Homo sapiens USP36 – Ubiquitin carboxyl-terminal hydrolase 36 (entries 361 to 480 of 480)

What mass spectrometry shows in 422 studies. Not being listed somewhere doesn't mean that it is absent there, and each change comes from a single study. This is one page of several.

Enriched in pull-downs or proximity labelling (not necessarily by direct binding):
  organic solvent extraction followed by Ti4+-IMAC capture vs total cell lysate [human 293T cells]: 43× (n=3)
  organic solvent extraction of cross-linked nucleic acid-protein complexes vs total cell lysate [human 293T cells]: 5.9× (n=3)
  APEX2-SEC12 vs APEX2 alone, in TECPR2 mutant cells [human 293T cells expressing APEX2 alone or APEX2-tagged ER exit site components]: quantified only in MUT SEC12 (n=4)
  APEX2-SEC13 vs APEX2 alone, in TECPR2 mutant cells [human 293T cells expressing APEX2 alone or APEX2-tagged ER exit site components]: quantified only in MUT SEC13 (n=4)
  APEX2-SEC23B vs APEX2 alone, in TECPR2 mutant cells [human 293T cells expressing APEX2 alone or APEX2-tagged ER exit site components]: quantified only in MUT SEC23B (n=4)
  APEX2-lamin A fusion vs free APEX2 [streptavidin pull-downs of biotinylated proteins from live human HEK293T cells expressing APEX2 constructs]: 2.2× (n=4)
  EV RNA-tagged pull-down vs control, 1 h co-incubation [RNA-binding protein pull-downs from human Jurkat T cells co-incubated with EVs from RBE cells]: quantified only in EV RNA 1 h (n=3)
  EV RNA-tagged pull-down vs control, 3 h co-incubation [RNA-binding protein pull-downs from human Jurkat T cells co-incubated with EVs from RBE cells]: quantified only in EV RNA 3 h (n=3)
  EV RNA-tagged pull-down vs control, 5 h co-incubation [RNA-binding protein pull-downs from human Jurkat T cells co-incubated with EVs from RBE cells]: quantified only in EV RNA 5 h (n=3)
  His6-Max pull-down vs His6-GFP control pull-down [His6-tagged bait pull-downs on m-IMAC columns from human MCF-7 cell lysate]: 2.9× (n=3, technical repeats)
  EVI1 IP vs IgG IP, in 4x PLASS control cells [anti-EVI1 immunoprecipitates from nuclear lysates of human MUTZ3 cells vs IgG control immunoprecipitates from nuclear lysates of human MUTZ3 cells]: quantified only in EVI1 IP PLASS (n=3)
  EVI1 IP vs IgG IP, in 4x PLDLS cells [anti-EVI1 immunoprecipitates from nuclear lysates of human MUTZ3 cells vs IgG control immunoprecipitates from nuclear lysates of human MUTZ3 cells]: quantified only in EVI1 IP PLDLS (n=3)
  HA-Ub-PA probe pull-down vs no-probe control [anti-HA pull-downs from human SH-SY5Y neuroblastoma cell lysates]: quantified only in probe, DMSO (n=2)
  HA-NPHP4 wild-type pull-down vs HA-GFP alone [anti-HA pull-downs from human SK-N-BE2 neuroblastoma cells expressing HA-tagged proteins]: 3.1× (n=4)
  HA-NPHP4 S862N pull-down vs HA-GFP alone [anti-HA pull-downs from human SK-N-BE2 neuroblastoma cells expressing HA-tagged proteins]: 3.9× (n=4)
  TurboID-TAp53β pull-down vs TurboID alone [streptavidin pull-downs from human U2OS Flp-In T-REx cells expressing TurboID fusions, induced with tetracycline for 24 h]: 3.5× (n=3)

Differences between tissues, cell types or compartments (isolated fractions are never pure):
  nucleus vs cytosol, resting cells [Homo sapiens CD4+ T cells]: 9× higher (n=3)
  nucleus vs cytoplasm in mock-infected cells [Homo sapiens cultured cells]: 44× higher (n=4)
  fibroblasts vs iPSCs [Homo sapiens]: 1.8× lower (n=3)
  foreskin fibroblasts vs H9 embryonic stem cells [Homo sapiens]: 1.3× lower (n=3)
  foreskin fibroblasts vs HS980 embryonic stem cells [Homo sapiens]: 1.4× lower (n=3)
  nuclear vs cytoplasmic fraction, mock-infected [Homo sapiens foreskin fibroblasts]: 1.9× higher (n=3)
  HepG2 cells vs PH5CH hepatocytes [Homo sapiens]: 1.9× higher (n=3)
  HUVECs vs iPSCs [Homo sapiens]: 5.7× lower (n=3)

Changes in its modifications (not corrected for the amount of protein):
  S18 phosphorylation (Q9P275): 30 min anti-IgM stimulation vs unstimulated, both with DMSO solvent [human BL-2 Burkitt lymphoma cells]: 2.1× higher (n=2)
  S18 phosphorylation (Q9P275): vvDD-IL2 vaccinia virus infection vs mock [human PANC-1 pancreatic carcinoma cells]: 1.5× higher (n=4)
  S18 phosphorylation (Q9P275): USP7 inhibitor (2 h) vs untreated [human retinal pigment epithelial cells]: 2× higher (n=3)
  S18 phosphorylation (Q9P275): USP7 inhibitor (4 h) vs untreated [human retinal pigment epithelial cells]: 1.9× higher (n=2)
  S18 phosphorylation (Q9P275): okadaic acid vs untreated [human retinal pigment epithelial cells]: 1.9× higher (n=3)
  S439 phosphorylation (Q9P275): 10% serum (10 min) vs untreated [human cardiac myocytes (HCM) in culture]: 39× higher (n=4)
  S463 phosphorylation (Q9P275): DYRK1B-SFB overexpression (doxycycline, 36 h) vs DYRK1B control line [human RPE1 epithelial cells]: 1.8× higher (n=2)
  S464 phosphorylation (Q9P275): 30 min anti-IgM stimulation vs unstimulated, both with DMSO solvent [human BL-2 Burkitt lymphoma cells]: 2× lower (n=2)
  S464 phosphorylation (Q9P275): vvDD-IL2 vaccinia virus infection vs mock [human PANC-1 pancreatic carcinoma cells]: 1.4× lower (n=4)
  S464 phosphorylation (Q9P275): 4 days vs 0 min of differentiation [human pluripotent stem cells differentiating into cerebral organoids]: 1.4× lower (n=4)
  S464 phosphorylation (Q9P275): 8 days vs 0 min of differentiation [human pluripotent stem cells differentiating into cerebral organoids]: 1.6× lower (n=4)
  S464 phosphorylation (Q9P275): additional 10% serum (10 min) vs untreated [human SU-DHL-4 cells]: 46× lower (n=4)
  S464 phosphorylation (Q9P275): ionizing irradiation vs untreated, RNA-Bee lysis [human U2OS osteosarcoma cells]: 2.3× lower (n=3)
  S513 phosphorylation (Q9P275): 30 min anti-IgM stimulation vs unstimulated, both with DMSO solvent [human BL-2 Burkitt lymphoma cells]: 1.5× lower (n=2)
  S513 phosphorylation (Q9P275): MRTX1257 (24 h) vs DMSO [human MIA PaCa-2 pancreatic cancer cells]: 1.5× lower (n=4)
  S513 phosphorylation (Q9P275): cisplatin for 24 h vs untreated, V5 control cells [human OVCAR5 ovarian cancer cells]: 3.5× higher (n=4)
  S513 phosphorylation (Q9P275): vvDD-IL2 vaccinia virus infection vs mock [human PANC-1 pancreatic carcinoma cells]: 2× lower (n=4)
  S513 phosphorylation (Q9P275): copanlisib (24 h) vs vehicle control (24 h) [human pancreatic ductal adenocarcinoma cells]: 2.5× lower (n=3)
  S513 phosphorylation (Q9P275): copanlisib plus subasumstat (24 h) vs vehicle control (24 h) [human pancreatic ductal adenocarcinoma cells]: 2.8× lower (n=3)
  S513 phosphorylation (Q9P275): 4 days vs 0 min of differentiation [human pluripotent stem cells differentiating into cerebral organoids]: 1.8× lower (n=4)
  S513 phosphorylation (Q9P275): 8 days vs 0 min of differentiation [human pluripotent stem cells differentiating into cerebral organoids]: 2.2× lower (n=4)
  S546 phosphorylation (Q9P275): MRTX1257 (24 h) vs DMSO [human NCI-H358 lung cancer cells]: 1.9× lower (n=4)
  S546 phosphorylation (Q9P275): Salmonella infection (30 min) vs uninfected [human HCT116 cells]: 2.3× lower (n=3)
  S546 phosphorylation (Q9P275): Salmonella infection (2 h) vs uninfected [human HCT116 cells]: 2.3× lower (n=3)
  S546 phosphorylation (Q9P275): MRTX1257 (24 h) vs DMSO [human MIA PaCa-2 pancreatic cancer cells]: 1.6× lower (n=4)
  S546 phosphorylation (Q9P275): copanlisib plus subasumstat (24 h) vs vehicle control (24 h) [human pancreatic ductal adenocarcinoma cells]: 1.8× lower (n=3)
  S546 phosphorylation (Q9P275): DYRK1A(WT)-SFB overexpression vs parental [human RPE-1 retinal pigment epithelial cells]: 2.9× lower (n=4)
  S546 phosphorylation (Q9P275): kinase-dead DYRK1A(K188R)-SFB vs wild-type DYRK1A-SFB overexpression [human RPE-1 retinal pigment epithelial cells]: 2.7× higher (n=4)
  S546 phosphorylation (Q9P275): 4 days vs 0 min of differentiation [human pluripotent stem cells differentiating into cerebral organoids]: 1.4× lower (n=4)
  S561 phosphorylation (Q9P275): 30 min anti-IgM stimulation vs unstimulated, both with DMSO solvent [human BL-2 Burkitt lymphoma cells]: 1.4× lower (n=2)
  S571 phosphorylation (Q9P275): USP7 inhibitor (2 h) vs untreated [human retinal pigment epithelial cells]: 1.9× higher (n=3)
  S571 phosphorylation (Q9P275): USP7 inhibitor (4 h) vs untreated [human retinal pigment epithelial cells]: 1.6× higher (n=2)
  S571 phosphorylation (Q9P275): okadaic acid vs untreated [human retinal pigment epithelial cells]: 2.1× higher (n=3)
  S582 phosphorylation (Q9P275): activation for 18 h vs unstimulated [human Jurkat T cells]: 1.5× higher (n=3)
  S582 phosphorylation (Q9P275): cisplatin for 24 h vs untreated, V5 control cells [human OVCAR5 ovarian cancer cells]: 2.1× lower (n=4)
  S610 phosphorylation (Q9P275): SARS-CoV-2 infection (24 h) vs mock [human A549-ACE2 cells]: 3.9× higher (n=3)
  S610 phosphorylation (Q9P275): monkeypox virus infection (12 h) vs mock [human foreskin fibroblast HFF-1 cells]: 2.8× higher (n=5)
  S610 phosphorylation (Q9P275): monkeypox virus infection (24 h) vs mock [human foreskin fibroblast HFF-1 cells]: 3.3× higher (n=5)
  S610 phosphorylation (Q9P275): LB-100 (4 µM, 12 h) vs untreated [human SW-480 colorectal adenocarcinoma cells]: 2.1× lower (n=4)
  S613 phosphorylation (Q9P275): vvDD-IL2 vaccinia virus infection vs mock [human PANC-1 pancreatic carcinoma cells]: 1.5× higher (n=4)
  S613 phosphorylation (Q9P275): LB-100 (4 µM, 12 h) vs untreated [human SW-480 colorectal adenocarcinoma cells]: 3.3× lower (n=4)
  S614 phosphorylation (Q9P275): MRTX1257 (24 h) vs DMSO [human NCI-H358 lung cancer cells]: 1.6× higher (n=4)
  S614 phosphorylation (Q9P275): 8 days vs 0 min of differentiation [human pluripotent stem cells differentiating into cerebral organoids]: 1.5× lower (n=4)
  S614 phosphorylation (Q9P275): LB-100 (4 µM, 12 h) vs untreated [human SW-480 colorectal adenocarcinoma cells]: 2.2× lower (n=4)
  S618 phosphorylation (Q9P275): monkeypox virus infection (24 h) vs mock [human foreskin fibroblast HFF-1 cells]: 3× higher (n=5)
  S618 phosphorylation (Q9P275): vvDD-IL2 vaccinia virus infection vs mock [human PANC-1 pancreatic carcinoma cells]: 1.5× higher (n=4)
  S667 phosphorylation (Q9P275): Salmonella infection (30 min) vs uninfected [human HCT116 cells]: 2.2× lower (n=3)
  S667 phosphorylation (Q9P275): Salmonella infection (2 h) vs uninfected [human HCT116 cells]: 2.3× lower (n=3)
  S682 phosphorylation (Q9P275): Salmonella infection (30 min) vs uninfected [human HCT116 cells]: 2.1× lower (n=3)
  S682 phosphorylation (Q9P275): cisplatin for 24 h vs untreated, V5 control cells [human OVCAR5 ovarian cancer cells]: 1.9× lower (n=4)
  S682 phosphorylation (Q9P275): DYRK1A(WT)-SFB overexpression vs parental [human RPE-1 retinal pigment epithelial cells]: 1.8× lower (n=4)
  S682 phosphorylation (Q9P275): kinase-dead DYRK1A(K188R)-SFB vs wild-type DYRK1A-SFB overexpression [human RPE-1 retinal pigment epithelial cells]: 2.2× higher (n=4)
  S692 phosphorylation (Q9P275): 30 min anti-IgM stimulation vs unstimulated, both with DMSO solvent [human BL-2 Burkitt lymphoma cells]: 4.8× lower (n=2)
  S713 phosphorylation (Q9P275): 30 min anti-IgM stimulation vs unstimulated, both with DMSO solvent [human BL-2 Burkitt lymphoma cells]: 1.4× higher (n=2)
  S713 phosphorylation (Q9P275): 10% serum (10 min) vs untreated [human BT-474 cells]: 2.7× higher (n=4)
  S713 phosphorylation (Q9P275): 10% serum (10 min) vs untreated [human cardiac myocytes (HCM) in culture]: 10× higher (n=4)
  S713 phosphorylation (Q9P275): 10% serum (10 min) vs untreated [human DLD-1 cells]: 4.2× higher (n=4)
  S713 phosphorylation (Q9P275): 10% serum (10 min) vs untreated [human HaCaT cells]: 3.8× higher (n=4)
  S713 phosphorylation (Q9P275): Salmonella infection (30 min) vs uninfected [human HCT116 cells]: 1.7× higher (n=3)
  S713 phosphorylation (Q9P275): 10% serum (10 min) vs untreated [human HepG2 cells]: 1.8× higher (n=4)
  S713 phosphorylation (Q9P275): 10% serum (10 min) vs untreated [human ML-1 cells]: 4.3× higher (n=4)
  S713 phosphorylation (Q9P275): LB-100 (4 µM, 12 h) vs untreated [human SW-480 colorectal adenocarcinoma cells]: 1.5× higher (n=4)
  S742 phosphorylation (Q9P275): CT45 siRNA vs control siRNA, untreated [human 59M ovarian cancer cells]: 1.5× lower (n=4)
  S742 phosphorylation (Q9P275): orthochromatic stage vs polychromatophilic stage [FACS-sorted erythroid cells from in vitro differentiation of human CD34+ hematopoietic stem and progenitor cells]: 3.6× lower (n=4)
  S742 phosphorylation (Q9P275): MRTX1257 (72 h) vs DMSO [human NCI-H358 lung cancer cells]: 1.3× lower (n=4)
  S742 phosphorylation (Q9P275): calcium ionophore-derived EVs (30 min) vs PBS [human HMEC-1 microvascular endothelial cells]: 2.6× higher (n=3)
  S742 phosphorylation (Q9P275): kinase-dead DYRK1A(K188R)-SFB vs wild-type DYRK1A-SFB overexpression [human RPE-1 retinal pigment epithelial cells]: 1.4× lower (n=4)
  S742 phosphorylation (Q9P275): 8 days vs 0 min of differentiation [human pluripotent stem cells differentiating into cerebral organoids]: 1.6× lower (n=4)
  S742 phosphorylation (Q9P275): MRTX1257 (24 h) vs DMSO [human SW837 colorectal cancer cells]: 1.3× lower (n=4)
  S742 phosphorylation (Q9P275): 10 µM L41 (72 h) vs untreated [human U251 glioblastoma cells]: 2.3× lower (n=4)
  S75 phosphorylation (Q9P275): vvDD-IL2 vaccinia virus infection vs mock [human PANC-1 pancreatic carcinoma cells]: 1.7× lower (n=4)
  S75 phosphorylation (Q9P275): ZNF217 knockout vs wild type [human RC-K8 lymphoma cell clones]: 2.3× lower (n=4)
  S756 phosphorylation (Q9P275): 10% serum (10 min) vs untreated [human cardiac myocytes (HCM) in culture]: 30× higher (n=4)
  S756 phosphorylation (Q9P275): 10% serum (10 min) vs untreated [human DLD-1 cells]: 4.1× higher (n=4)
  S756 phosphorylation (Q9P275): 10% serum (10 min) vs untreated [human ML-1 cells]: 13× higher (n=4)
  S807 phosphorylation (Q9P275): lipid-tethered Siglec-9 glycopolypeptide vs vehicle, both with LPS for 5 min [CMAS knockout THP-1 macrophages stimulated with LPS]: 1.5× higher (n=3)
  S825 phosphorylation (Q9P275): LB-100 (4 µM, 12 h) vs untreated [human SW-480 colorectal adenocarcinoma cells]: 2.7× higher (n=4)
  S871 phosphorylation (Q9P275): 10% serum (10 min) vs untreated [human HaCaT cells]: 34× lower (n=4)
  S939 phosphorylation (Q9P275): 10% serum (10 min) vs untreated [human BT-474 cells]: 1.7× higher (n=4)
  S939 phosphorylation (Q9P275): DYRK1A(WT)-SFB overexpression vs parental [human RPE-1 retinal pigment epithelial cells]: 2.2× higher (n=4)
  S939 phosphorylation (Q9P275): kinase-dead DYRK1A(K188R)-SFB vs wild-type DYRK1A-SFB overexpression [human RPE-1 retinal pigment epithelial cells]: 3.7× lower (n=4)
  S952 phosphorylation (Q9P275): MRTX1257 (24 h) vs DMSO [human NCI-H358 lung cancer cells]: 1.4× lower (n=4)
  S952 phosphorylation (Q9P275): copanlisib (24 h) vs vehicle control (24 h) [human pancreatic ductal adenocarcinoma cells]: 1.9× lower (n=3)
  S952 phosphorylation (Q9P275): copanlisib plus subasumstat (24 h) vs vehicle control (24 h) [human pancreatic ductal adenocarcinoma cells]: 2× lower (n=3)
  S952 phosphorylation (Q9P275): DYRK1A(WT)-SFB overexpression vs parental [human RPE-1 retinal pigment epithelial cells]: 4.2× lower (n=4)
  S952 phosphorylation (Q9P275): kinase-dead DYRK1A(K188R)-SFB vs wild-type DYRK1A-SFB overexpression [human RPE-1 retinal pigment epithelial cells]: 4.3× higher (n=4)
  S952 phosphorylation (Q9P275): LB-100 (4 µM, 12 h) vs untreated [human SW-480 colorectal adenocarcinoma cells]: 1.9× lower (n=4)
  T581 phosphorylation (Q9P275): MRTX1257 (24 h) vs DMSO [human NCI-H358 lung cancer cells]: 1.9× lower (n=4)
  T581 phosphorylation (Q9P275): MRTX1257 (24 h) vs DMSO [human MIA PaCa-2 pancreatic cancer cells]: 2.4× lower (n=4)
  T581 phosphorylation (Q9P275): 8 days vs 0 min of differentiation [human pluripotent stem cells differentiating into cerebral organoids]: 1.8× lower (n=4)
  T581 phosphorylation (Q9P275): MRTX1257 (24 h) vs DMSO [human SW837 colorectal cancer cells]: 1.6× lower (n=4)
  T581 phosphorylation (Q9P275): MRTX1257 (72 h) vs DMSO [human SW837 colorectal cancer cells]: 1.4× lower (n=4)
  T653 phosphorylation (Q9P275): vvDD-IL2 vaccinia virus infection vs mock [human PANC-1 pancreatic carcinoma cells]: 1.3× lower (n=4)
  T653 phosphorylation (Q9P275): copanlisib plus subasumstat (24 h) vs vehicle control (24 h) [human pancreatic ductal adenocarcinoma cells]: 3× lower (n=3)
  Y90 tyrosine phosphorylation (Q9P275): CSK inhibitor (120 min) vs DMSO [human DOHH2 B-cell lymphoma cells]: 2.3× lower (n=3)